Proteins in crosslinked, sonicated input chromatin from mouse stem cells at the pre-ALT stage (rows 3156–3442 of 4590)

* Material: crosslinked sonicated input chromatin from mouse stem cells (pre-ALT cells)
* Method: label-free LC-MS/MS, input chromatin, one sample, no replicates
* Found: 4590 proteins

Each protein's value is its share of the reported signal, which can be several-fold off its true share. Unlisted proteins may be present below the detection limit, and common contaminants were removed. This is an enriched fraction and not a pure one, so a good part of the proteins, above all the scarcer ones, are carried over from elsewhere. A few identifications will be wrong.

rank	symbol	protein id	description	abundance (ppm)
3156	Atr	Q9JKK8	Serine/threonine-protein kinase ATR	10
3157	Baz1a	O88379	Bromodomain adjacent to zinc finger domain protein 1A	10
3158	Fam3c	Q91VU0	Protein FAM3C	10
3159	Nuf2	Q99P69	Kinetochore protein Nuf2	10
3160	Ddx55	Q6ZPL9	ATP-dependent RNA helicase DDX55	10
3161	Ccdc93	Q7TQK5	Coiled-coil domain-containing protein 93	10
3162	Ptk2	P34152	Focal adhesion kinase 1	10
3163	Csnk1e	Q9JMK2	Casein kinase I isoform epsilon	10
3164	Adprs	Q8CG72	ADP-ribosylhydrolase ARH3	10
3165	Q8R3Y5	Q8R3Y5	Uncharacterized protein C19orf47 homolog	10
3166	Raph1	F2Z3U3	Ras association (RalGDS/AF-6) and pleckstrin homology domains 1	10
3167	Cnot11	Q9CWN7	CCR4-NOT transcription complex subunit 11	10
3168	Zfyve1	Q810J8	Zinc finger FYVE domain-containing protein 1	10
3169	Zfp808	B8JJZ4	Zinc finger protein 808	10
3170	Fat1	A0A087WRT4	FAT atypical cadherin 1	10
3171	Cybc1	Q3TYS2	Cytochrome b-245 chaperone 1	10
3172	Ulk1	O70405	Serine/threonine-protein kinase ULK1	10
3173	Psmf1	Q8BHL8	Proteasome inhibitor PI31 subunit	9.9
3174	Exoc5	Q3TPX4	Exocyst complex component 5	9.9
3175	Pik3c2a	Q61194	Phosphatidylinositol 4-phosphate 3-kinase C2 domain-containing subunit alpha	9.9
3176	Osbpl9	A2A8Z1	Oxysterol-binding protein-related protein 9	9.9
3177	Psph	Q99LS3	Phosphoserine phosphatase	9.9
3178	Tollip	Q9QZ06	Toll-interacting protein	9.9
3179	Rap1gds1	E9Q912	Rap1 GTPase-GDP dissociation stimulator 1	9.9
3180	Dock7	Q8R1A4	Dedicator of cytokinesis protein 7	9.9
3181	Katna1	Q9WV86	Katanin p60 ATPase-containing subunit A1	9.9
3182	Asdurf	A0A494BB10	Asnsd1 upstream reading frame	9.8
3183	Ctsb	P10605	Cathepsin B	9.8
3184	Smg6	P61406	Telomerase-binding protein EST1A	9.8
3185	Inpp5d	Q9ES52	Phosphatidylinositol 3,4,5-trisphosphate 5-phosphatase 1	9.8
3186	Dab2ip	Q3UHC7	Disabled homolog 2-interacting protein	9.8
3187	Rnf114	Q9ET26	E3 ubiquitin-protein ligase RNF114	9.8
3188	Mcm10	Q0VBD2	Protein MCM10 homolog	9.8
3189	Phax	Q9JJT9	Phosphorylated adapter RNA export protein	9.8
3190	Enoph1	Q8BGB7	Enolase-phosphatase E1	9.8
3191	Marcksl1	P28667	MARCKS-related protein	9.8
3192	Pex5	O09012	Peroxisomal targeting signal 1 receptor	9.7
3193	Wdr64	Q9D565	WD repeat-containing protein 64	9.7
3194	Atm	Q62388	Serine-protein kinase ATM	9.7
3195	Klhdc4	Q921I2	Kelch domain-containing protein 4	9.7
3196	Cdk5	P49615	Cyclin-dependent kinase 5	9.7
3197	Isoc1	Q91V64	Isochorismatase domain-containing protein 1	9.7
3198	Taok1	Q5F2E8	Serine/threonine-protein kinase TAO1	9.6
3199	Bola2	Q8BGS2	BolA-like protein 2	9.6
3200	Pola1	P33609	DNA polymerase alpha catalytic subunit	9.6
3201	Pias2	Q8C5D8	E3 SUMO-protein ligase PIAS2	9.6
3202	Gsk3a	Q2NL51	Glycogen synthase kinase-3 alpha	9.6
3203	Sco2	Q8VCL2	Protein SCO2 homolog, mitochondrial	9.5
3204	Fra10ac1	Q8BP78	Protein FRA10AC1 homolog	9.5
3205	Naa16	Q9DBB4	N-alpha-acetyltransferase 16, NatA auxiliary subunit	9.5
3206	Dcaf7	P61963	DDB1- and CUL4-associated factor 7	9.5
3207	Ddx11	Q6AXC6	ATP-dependent DNA helicase DDX11	9.5
3208	Iqcb1	Q8BP00	IQ calmodulin-binding motif-containing protein 1	9.5
3209	Men1	O88559	Menin	9.4
3210	Dmd	P11531	Dystrophin	9.4
3211	Apip	Q9WVQ5	Methylthioribulose-1-phosphate dehydratase	9.4
3212	Iqgap3	F8VQ29	IQ motif containing GTPase activating protein 3	9.4
3213	Map3k4	O08648	Mitogen-activated protein kinase kinase kinase 4	9.4
3214	Pex16	Q91XC9	Peroxisomal membrane protein PEX16	9.4
3215	Nsmce3	Q9CPR8	Non-structural maintenance of chromosomes element 3 homolog	9.4
3216	Bcs1l	Q9CZP5	Mitochondrial chaperone BCS1	9.4
3217	Eras	Q7TN89	GTPase ERas	9.4
3218	Ccdc12	Q8R344	Coiled-coil domain-containing protein 12	9.4
3219	Naa30	Q8CES0	N-alpha-acetyltransferase 30	9.3
3220	Prkci	Q62074	Protein kinase C iota type	9.3
3221	Lrrfip2	Q91WK0	Leucine-rich repeat flightless-interacting protein 2	9.3
3222	Rabep2	Q91WG2	Rab GTPase-binding effector protein 2	9.3
3223	Fads2	Q9Z0R9	Acyl-CoA 6-desaturase	9.3
3224	Ric8a	Q3TIR3	Chaperone Ric-8A	9.3
3225	Drosha	Q5HZJ0	Ribonuclease 3	9.3
3226	Sh2b1	Q91ZM2	SH2B adapter protein 1	9.2
3227	Brd8	Q8R3B7	Bromodomain-containing protein 8	9.2
3228	Pex3	Q9QXY9	Peroxisomal biogenesis factor 3	9.2
3229	Yeats2	Q3TUF7	YEATS domain-containing protein 2	9.2
3230	Nudt4	Q8R2U6	Diphosphoinositol polyphosphate phosphohydrolase 2	9.2
3231	Wdr11	Q8K1X1	WD repeat-containing protein 11	9.2
3232	Cdk8/Cdk19	Q8R3L8	Cyclin-dependent kinase 8	9.2
3233	Macroh2a2	Q8CCK0	Core histone macro-H2A.2	9.2
3234	Tnrc6c	Q3UHC0	Trinucleotide repeat-containing gene 6C protein	9.2
3235	Ncor2	Q9WU42	Nuclear receptor corepressor 2	9.1
3236	Chlsn	Q9CXL3	Cholesin	9.1
3237	Ess2	O70279	Splicing factor ESS-2 homolog	9.1
3238	Aasdhppt	Q9CQF6	L-aminoadipate-semialdehyde dehydrogenase-phosphopantetheinyl transferase	9.1
3239	Nanp	Q9CPT3	N-acylneuraminate-9-phosphatase	9.1
3240	Mrpl17	Q9D8P4	Large ribosomal subunit protein bL17m	9.1
3241	Gpn1	Q8VCE2	GPN-loop GTPase 1	9.1
3242	Acad10	Q8K370	Acyl-CoA dehydrogenase family member 10	9.1
3243	Rab5b	P61021	Ras-related protein Rab-5B	9.1
3244	Gopc	Q8BH60	Golgi-associated PDZ and coiled-coil motif-containing protein	9.1
3245	Rpusd2	Q149F1	Pseudouridylate synthase RPUSD2	9.1
3246	Cdk6	Q64261	Cyclin-dependent kinase 6	9.1
3247	Kif18b	Q6PFD6	Kinesin-like protein KIF18B	9
3248	Wipi2	Q80W47	WD repeat domain phosphoinositide-interacting protein 2	9
3249	Mrfap1	Q9CQL7	MORF4 family-associated protein 1	9
3250	Tex30	Q3TUU5	Testis-expressed protein 30	9
3251	Dhtkd1	A2ATU0	2-oxoadipate dehydrogenase complex component E1	9
3252	Fhl3	Q9R059	Four and a half LIM domains protein 3	9
3253	Dna2	Q6ZQJ5	DNA replication ATP-dependent helicase/nuclease DNA2	9
3254	Dph5	Q9CWQ0	Diphthine methyl ester synthase	9
3255	Mpp1	P70290	55 kDa erythrocyte membrane protein	9
3256	Tarbp1	E9Q368	tRNA (guanosine(18)-2'-O)-methyltransferase TARBP1	9
3257	Fam76b	Q80XP8	Protein FAM76B	9
3258	Naa20	P61600	N-alpha-acetyltransferase 20	9
3259	Tacc2	Q9JJG0	Transforming acidic coiled-coil-containing protein 2	9
3260	Kmt5c	Q6Q783	Histone-lysine N-methyltransferase KMT5C	8.9
3261	Taf1a	P97357	TATA box-binding protein-associated factor RNA polymerase I subunit A	8.9
3262	Glmn	Q8BZM1	Glomulin	8.9
3263	Cdc34	Q8CFI2	Ubiquitin-conjugating enzyme E2 R1	8.9
3264	Haus4	Q8BFT2	HAUS augmin-like complex subunit 4	8.9
3265	Emsy	Q8BMB0	BRCA2-interacting transcriptional repressor EMSY	8.9
3266	Slc16a1	P53986	Monocarboxylate transporter 1	8.9
3267	Sh3glb2	Q8R3V5	Endophilin-B2	8.9
3268	Patl1	Q3TC46	Protein PAT1 homolog 1	8.9
3269	Tonsl	Q6NZL6	Tonsoku-like protein	8.9
3270	Ina	P46660	Alpha-internexin	8.9
3271	Iqgap2	Q3UQ44	Ras GTPase-activating-like protein IQGAP2	8.9
3272	Mrpl16	Q99N93	Large ribosomal subunit protein uL16m	8.8
3273	Idh3g	P70404	Isocitrate dehydrogenase [NAD] subunit gamma 1, mitochondrial	8.8
3274	Eno3	P21550	Beta-enolase	8.8
3275	Fkbp11	Q9D1M7	Peptidyl-prolyl cis-trans isomerase FKBP11	8.8
3276	Sra1	Q80VJ2	Steroid receptor RNA activator 1	8.8
3277	Mrpl48	Q8JZS9	Large ribosomal subunit protein mL48	8.8
3278	Apmap	Q9D7N9	Adipocyte plasma membrane-associated protein	8.8
3279	Mrpl18	Q9CQL5	Large ribosomal subunit protein uL18m	8.8
3280	Tsen34	Q8BMZ5	tRNA-splicing endonuclease subunit Sen34	8.8
3281	Brd7	O88665	Bromodomain-containing protein 7	8.8
3282	Chmp1a	Q921W0	Charged multivesicular body protein 1a	8.8
3283	Ascc1	Q9D8Z1	Activating signal cointegrator 1 complex subunit 1	8.8
3284	Pot1	Q91WC1	Protection of telomeres protein 1	8.7
3285	Uevld	Q3U1V6	Ubiquitin-conjugating enzyme E2 variant 3	8.7
3286	Gstm2/Gstm4/Gstm7	P15626	Glutathione S-transferase Mu 2	8.7
3287	Ech1	O35459	Delta(3,5)-Delta(2,4)-dienoyl-CoA isomerase, mitochondrial	8.7
3288	Yju2	Q9D6J3	Splicing factor YJU2	8.7
3289	Akt2	Q60823	RAC-beta serine/threonine-protein kinase	8.7
3290	Vars2	Q3U2A8	Valine--tRNA ligase, mitochondrial	8.7
3291	Ctsz	Q9WUU7	Cathepsin Z	8.7
3292	Mrpl47	Q8K2Y7	Large ribosomal subunit protein uL29m	8.7
3293	Rbm38/Rbm24	Q62176	RNA-binding protein 38	8.7
3294	Dhdh	Q9DBB8	Trans-1,2-dihydrobenzene-1,2-diol dehydrogenase	8.7
3295	Efhd2	Q9D8Y0	EF-hand domain-containing protein D2	8.7
3296	Tbl1x	Q9QXE7	F-box-like/WD repeat-containing protein TBL1X	8.6
3297	Eif4g3	Q80XI3	Eukaryotic translation initiation factor 4 gamma 3	8.6
3298	Wdr4	Q9EP82	tRNA (guanine-N(7)-)-methyltransferase non-catalytic subunit WDR4	8.6
3299	Cwc25	Q9DBF7	Pre-mRNA-splicing factor CWC25 homolog	8.6
3300	Pou2f1/Pou2f3/Pou2f2	P25425	POU domain, class 2, transcription factor 1	8.6
3301	Cuedc2	Q9CXX9	CUE domain-containing protein 2	8.6
3302	Engase	Q8BX80	Cytosolic endo-beta-N-acetylglucosaminidase	8.6
3303	Atad2	Q8CDM1	ATPase family AAA domain-containing protein 2	8.6
3304	Crebbp	P45481	Histone lysine acetyltransferase CREBBP	8.6
3305	Gtf2h3	Q8VD76	General transcription factor IIH subunit 3	8.5
3306	Jade3	Q6IE82	Protein Jade-3	8.5
3307	Hnrnph2	P70333	Heterogeneous nuclear ribonucleoprotein H2	8.5
3308	Abcb10	Q9JI39	ATP-binding cassette sub-family B member 10, mitochondrial	8.5
3309	Xpo6	Q924Z6	Exportin-6	8.5
3310	Parp2	O88554	Poly [ADP-ribose] polymerase 2	8.5
3311	Mical1	Q8VDP3	[F-actin]-monooxygenase MICAL1	8.5
3312	Nceh1	Q8BLF1	Neutral cholesterol ester hydrolase 1	8.5
3313	Gprc5a	Q8BHL4	Retinoic acid-induced protein 3	8.5
3314	Stx5	Q8K1E0	Syntaxin-5	8.5
3315	Nt5c3b	Q3UFY7	7-methylguanosine phosphate-specific 5'-nucleotidase	8.5
3316	Exoc7	O35250	Exocyst complex component 7	8.5
3317	Pttg1	Q9CQJ7	Securin	8.4
3318	Smg8	Q8VE18	Nonsense-mediated mRNA decay factor SMG8	8.4
3319	Gnb2	P62880	Guanine nucleotide-binding protein G(I)/G(S)/G(T) subunit beta-2	8.4
3320	Topbp1	Q6ZQF0	DNA topoisomerase 2-binding protein 1	8.4
3321	Cfap298	Q8BL95	Cilia- and flagella-associated protein 298	8.4
3322	Atp5f1e	P56382	ATP synthase F(1) complex subunit epsilon, mitochondrial	8.4
3323	Rufy2/Rufy3/Rufy1	Q8R4C2	RUN and FYVE domain-containing protein 2	8.4
3324	Virma	A2AIV2	Protein virilizer homolog	8.4
3325	Mbtd1	Q6P5G3	MBT domain-containing protein 1	8.4
3326	Pex11b	Q9Z210	Peroxisomal membrane protein 11B	8.3
3327	Mtarc2	Q922Q1	Mitochondrial amidoxime reducing component 2	8.3
3328	Arf5	P84084	ADP-ribosylation factor 5	8.3
3329	Cars2	Q8BYM8	Probable cysteine--tRNA ligase, mitochondrial	8.3
3330	Pard6b	Q9JK83	Partitioning defective 6 homolog beta	8.3
3331	Q9D937	Q9D937	Uncharacterized protein C11orf98 homolog	8.3
3332	Mlh1	Q9JK91	DNA mismatch repair protein Mlh1	8.2
3333	Mavs	Q8VCF0	Mitochondrial antiviral-signaling protein	8.2
3334	Tssc4	Q9JHE7	U5 small nuclear ribonucleoprotein TSSC4	8.2
3335	Dhx35	A2ACQ1	Probable ATP-dependent RNA helicase DHX35	8.2
3336	Trmt10c	Q3UFY8	tRNA methyltransferase 10 homolog C	8.2
3337	Med24	Q99K74	Mediator of RNA polymerase II transcription subunit 24	8.2
3338	Thoc7	Q7TMY4	THO complex subunit 7 homolog	8.2
3339	Pkn1	P70268	Serine/threonine-protein kinase N1	8.2
3340	Zmat3	O54836	Zinc finger matrin-type protein 3	8.2
3341	Parl	Q5XJY4	Presenilin-associated rhomboid-like protein, mitochondrial	8.2
3342	Wiz	O88286	Protein Wiz	8.2
3343	Ankrd28	Q505D1	Serine/threonine-protein phosphatase 6 regulatory ankyrin repeat subunit A	8.1
3344	Rpa3	Q9CQ71	Replication protein A 14 kDa subunit	8.1
3345	Gprasp1	Q5U4C1	G-protein coupled receptor-associated sorting protein 1	8.1
3346	Polr2m	Q6P6I6	DNA-directed RNA polymerase II subunit GRINL1A	8.1
3347	Atp6v1g1	Q9CR51	V-type proton ATPase subunit G 1	8.1
3348	Edrf1	Q6GQV7	Erythroid differentiation-related factor 1	8.1
3349	Epb41l5	Q8BGS1	Band 4.1-like protein 5	8.1
3350	Cdc42ep4	Q9JM96	Cdc42 effector protein 4	8.1
3351	Magt1	Q9CQY5	Dolichyl-diphosphooligosaccharide--protein glycosyltransferase subunit MAGT1	8.1
3352	Nsdhl	Q9R1J0	Sterol-4-alpha-carboxylate 3-dehydrogenase, decarboxylating	8.1
3353	Amdhd2	Q8JZV7	N-acetylglucosamine-6-phosphate deacetylase	8.1
3354	Tp53	P02340	Cellular tumor antigen p53	8.1
3355	Tfb1m	Q8JZM0	Dimethyladenosine transferase 1, mitochondrial	8
3356	Custos	Q3UY34	Protein CUSTOS	8
3357	Leng8	Q8CBY3	Leukocyte receptor cluster member 8 homolog	8
3358	Uaca	Q8CGB3	Uveal autoantigen with coiled-coil domains and ankyrin repeats	8
3359	Ccdc88c	Q6VGS5	Protein Daple	8
3360	Smarcal1	Q8BJL0	SWI/SNF-related matrix-associated actin-dependent regulator of chromatin subfamily A-like protein 1	8
3361	Camsap1	A2AHC3	Calmodulin-regulated spectrin-associated protein 1	8
3362	Rnaseh2c	Q9CQ18	Ribonuclease H2 subunit C	8
3363	Dock1	Q8BUR4	Dedicator of cytokinesis protein 1	8
3364	Ufsp2	Q99K23	Ufm1-specific protease 2	8
3365	Slc25a15	Q9WVD5	Mitochondrial ornithine transporter 1	8
3366	Cnot8	Q9D8X5	CCR4-NOT transcription complex subunit 8	8
3367	Ndufa7	Q9Z1P6	NADH dehydrogenase [ubiquinone] 1 alpha subcomplex subunit 7	8
3368	Srp14	P16254	Signal recognition particle 14 kDa protein	8
3369	Wwp2	Q9DBH0	NEDD4-like E3 ubiquitin-protein ligase WWP2	8
3370	Smg7	Q5RJH6	Nonsense-mediated mRNA decay factor SMG7	8
3371	IntS13	Q8QZV7	Integrator complex subunit 13	8
3372	Usp22	Q5DU02	Ubiquitin carboxyl-terminal hydrolase 22	8
3373	Golm1	Q91XA2	Golgi membrane protein 1	8
3374	Ttc39b	Q8BYY4	Tetratricopeptide repeat protein 39B	8
3375	Gfer	P56213	FAD-linked sulfhydryl oxidase ALR	8
3376	Tbx3	P70324	T-box transcription factor TBX3	7.9
3377	Arl6	O88848	ADP-ribosylation factor-like protein 6	7.9
3378	Gale	Q8R059	UDP-glucose 4-epimerase	7.9
3379	Cert1	Q9EQG9	Ceramide transfer protein	7.9
3380	Coasy	Q9DBL7	Bifunctional coenzyme A synthase	7.9
3381	Snx6	Q6P8X1	Sorting nexin-6	7.9
3382	Dtx3l	Q3UIR3	E3 ubiquitin-protein ligase DTX3L	7.9
3383	Nek3	Q9R0A5	Serine/threonine-protein kinase Nek3	7.9
3384	Eea1	Q8BL66	Early endosome antigen 1	7.9
3385	Znf106	O88466	Zinc finger protein 106	7.9
3386	Fbxo2	Q80UW2	F-box only protein 2	7.9
3387	Bcas3	Q8CCN5	BCAS3 microtubule associated cell migration factor	7.9
3388	Fyttd1	Q91Z49	UAP56-interacting factor	7.9
3389	Gstz1	Q9WVL0	Maleylacetoacetate isomerase	7.9
3390	Nudt2	P56380	Bis(5'-nucleosyl)-tetraphosphatase [asymmetrical]	7.9
3391	Man2a1	P27046	Alpha-mannosidase 2	7.8
3392	Ythdc1	E9Q5K9	YTH domain-containing protein 1	7.8
3393	Rab1b	Q9D1G1	Ras-related protein Rab-1B	7.8
3394	Src/Fyn	P05480	Proto-oncogene tyrosine-protein kinase Src	7.8
3395	Ddx4	Q61496	ATP-dependent RNA helicase DDX4	7.8
3396	Cds2	Q99L43	Phosphatidate cytidylyltransferase 2	7.7
3397	Basp1	Q91XV3	Brain acid soluble protein 1	7.7
3398	Bicral	Q8CHH5	BRD4-interacting chromatin-remodeling complex-associated protein-like	7.7
3399	Hccs	P53702	Holocytochrome c-type synthase	7.7
3400	Stim1	P70302	Stromal interaction molecule 1	7.7
3401	Cttnbp2nl	Q99LJ0	CTTNBP2 N-terminal-like protein	7.7
3402	Polrmt	Q8BKF1	DNA-directed RNA polymerase, mitochondrial	7.7
3403	Orc5	Q9WUV0	Origin recognition complex subunit 5	7.7
3404	Vps39	Q8R5L3	Vam6/Vps39-like protein	7.7
3405	Kif3b	Q61771	Kinesin-like protein KIF3B	7.7
3406	Safb2	Q80YR5	Scaffold attachment factor B2	7.6
3407	Fryl	F8VQ05	FRY like transcription coactivator	7.6
3408	Zmpste24	Q80W54	CAAX prenyl protease 1 homolog	7.6
3409	Cdca8	Q8BHX3	Borealin	7.6
3410	Gclc	P97494	Glutamate--cysteine ligase catalytic subunit	7.6
3411	Srcap	A0A087WQ44	Snf2-related CREBBP activator protein	7.6
3412	Myl1/Myl3	P05977	Myosin light chain 1/3, skeletal muscle isoform	7.6
3413	Rnf220	Q6PDX6	E3 ubiquitin-protein ligase Rnf220	7.6
3414	Kdm2a	P59997	Lysine-specific demethylase 2A	7.6
3415	Mapkapk3	Q3UMW7	MAP kinase-activated protein kinase 3	7.6
3416	Myd88	P22366	Myeloid differentiation primary response protein MyD88	7.6
3417	Cpox	P36552	Oxygen-dependent coproporphyrinogen-III oxidase, mitochondrial	7.5
3418	Cdc45	Q9Z1X9	Cell division control protein 45 homolog	7.5
3419	Nqo1	Q64669	NAD(P)H dehydrogenase [quinone] 1	7.5
3420	Ttc27	Q8CD92	Tetratricopeptide repeat protein 27	7.5
3421	Paxbp1	P58501	PAX3- and PAX7-binding protein 1	7.5
3422	Vrk3	Q8K3G5	Serine/threonine-protein kinase VRK3	7.5
3423	Atg2b	Q80XK6	Autophagy-related protein 2 homolog B	7.5
3424	Abhd12	Q99LR1	Lysophosphatidylserine lipase ABHD12	7.5
3425	Tnks1bp1	P58871	182 kDa tankyrase-1-binding protein	7.5
3426	Spry4	Q9WTP2	Protein sprouty homolog 4	7.4
3427	Ndor1	A2AI05	NADPH-dependent diflavin oxidoreductase 1	7.4
3428	Derpc	P0CG14	Decreased expression in renal and prostate cancer protein	7.4
3429	Fhip2a	Q8CDM8	FHF complex subunit HOOK interacting protein 2A	7.4
3430	Lpcat3	Q91V01	Lysophospholipid acyltransferase 5	7.4
3431	Srbd1	Q497V5	S1 RNA-binding domain-containing protein 1	7.4
3432	Tdp2	Q9JJX7	Tyrosyl-DNA phosphodiesterase 2	7.4
3433	Use1	Q9CQ56	Vesicle transport protein USE1	7.4
3434	Tsg101	Q61187	Tumor susceptibility gene 101 protein	7.4
3435	Ddx49	Q4FZF3	Probable ATP-dependent RNA helicase DDX49	7.4
3436	Zfp217	Q3U0X6	Zinc finger protein 217	7.4
3437	Synj1	Q8CHC4	Synaptojanin-1	7.3
3438	Usp16	Q99LG0	Ubiquitin carboxyl-terminal hydrolase 16	7.3
3439	Dock5	B2RY04	Dedicator of cytokinesis protein 5	7.3
3440	Rbm4	Q8C7Q4	RNA-binding protein 4	7.3
3441	Snx16	Q8C080	Sorting nexin-16	7.3
3442	Dnaja3	Q99M87	DnaJ homolog subfamily A member 3, mitochondrial	7.2